Title: ISA2 (Isoamylase 2, chloroplastic) in Arabidopsis thaliana [Q8L735]

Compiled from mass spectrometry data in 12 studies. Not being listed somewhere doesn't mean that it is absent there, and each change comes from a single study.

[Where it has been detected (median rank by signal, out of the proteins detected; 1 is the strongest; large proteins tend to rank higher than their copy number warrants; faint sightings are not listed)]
- leaf — no. 1600 of 2700 (2 studies, 1600 to 1700)
- seedling — no. 3200 of 5600 (6 studies, 2600 to 3400)
- seed — no. 4700 of 7800 (1 study)
- whole plant — no. 5600 of 8500 (2 studies, 4500 to 6800)

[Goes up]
- nitrogen starvation vs control with nitrogen, in atg8 nine-gene mutant, in Arabidopsis thaliana plants: 2-fold (n=4)

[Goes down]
- pNHP2 line vs wild type, in leaves of 28-day-old Arabidopsis thaliana plants: quantified only in Wild type (n=3)
- carbon starvation vs control with carbon, in atg5 knockout, in Arabidopsis thaliana plants: 5.5-fold (n=4)
- nitrogen starvation vs control with nitrogen, in atg5 knockout, in Arabidopsis thaliana plants: 2.5-fold (n=4)